== CDCA4 Cell division cycle-associated protein 4 in Homo sapiens ==

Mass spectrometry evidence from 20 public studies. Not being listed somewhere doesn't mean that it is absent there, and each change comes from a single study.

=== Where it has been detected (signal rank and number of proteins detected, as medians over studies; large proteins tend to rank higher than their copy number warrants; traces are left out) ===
  prostate cancer cells; no. 940 of 2000 (1 study)
  HAP1 cells; no. 3900 of 8500 (2 studies, 3400 to 4400)
  colon cancer cells; no. 4000 of 6100 (1 study)
  1321N1 cells; no. 5400 of 11000 (1 study)
  HCT116 cells; no. 5500 of 9000 (3 studies, 5400 to 6600)
  MD55A3 cells; no. 5200 of 7700 (1 study)
  A375 cells; no. 5900 of 9000 (1 study)
  PC-3 cells; no. 6100 of 9000 (1 study)

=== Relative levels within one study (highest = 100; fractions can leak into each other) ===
  Jurkat cells 100, TANOUE cells 84, HPB-ALL cells 84, A3 cells 84, down to TALL-104 cells 25

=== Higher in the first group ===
  human HEK293T cells; MG132 vs DMSO in complete medium: 5.3x (n=4)
  human HEK293T cells; MG132 vs DMSO in cysteine-free medium: 6.1x (n=4)
  human IMR90 lung fibroblasts; 8 uM Bortezomib (4 h) vs untreated, proliferative cells: 2.6x (n=4)
  human IMR90 lung fibroblasts; 8 uM Bortezomib (4 h) vs untreated, senescent cells: quantified only in Senescent + Bortezomib (n=4)
  human JMSU1 bladder cancer cells; erdafitinib-resistant vs parental: 1.8x (n=3)
  human U251 glioblastoma cells under continuous temozolomide treatment; temozolomide for 21 days vs untreated: 3.3x (n=5)

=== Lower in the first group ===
  human A431 epidermoid carcinoma cells; gefitinib (48 h) vs untreated, both with BCL6 siRNA: 1.6x (n=3)
  human A549 lung epithelial cells; A. baumannii outer membrane vesicles (100 μg/ml, 3 h) vs PBS: 9.3x (n=5)
  human A549 cells; influenza A virus infection (18 h) vs mock: quantified only in mock (n=3)
  cultured human cells (FamC set); Torin vs DMSO: 1.4x (n=4)
  proliferative early-passage human IMR90 lung fibroblasts; hydrogen peroxide (2 h, lysed 24 h later) vs untreated: quantified only in untreated (n=3)
  human IMR90 lung fibroblasts; replicative senescence vs proliferative, both treated with 8 uM Bortezomib for 4 h: 1.9x (n=4)
  human PC3 cells; compound T (48 h) vs DMSO: quantified only in PC3 DMSO (n=3)

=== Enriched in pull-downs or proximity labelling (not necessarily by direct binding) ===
  FLAG-GFP tandem affinity purifications from human MCF10A cells; FLAG-GFP PPP2R1A pull-down vs FLAG-GFP alone: quantified only in MCF10A PPP2R1A (n=3)
  FLAG-GFP tandem affinity purifications from human MDA-MB-231 cells; FLAG-GFP PPP2R1A pull-down vs FLAG-GFP alone: quantified only in MDA PPP2R1A (n=3)
  streptavidin pull-downs of biotinylated proteins from human RKO cells expressing TurboID-TRIM52 vs streptavidin pull-downs of biotinylated proteins from human RKO cells expressing TurboID-EGFP; TurboID-TRIM52 pull-down vs TurboID-EGFP pull-down, both with epoxomicin: 2.6x (n=3)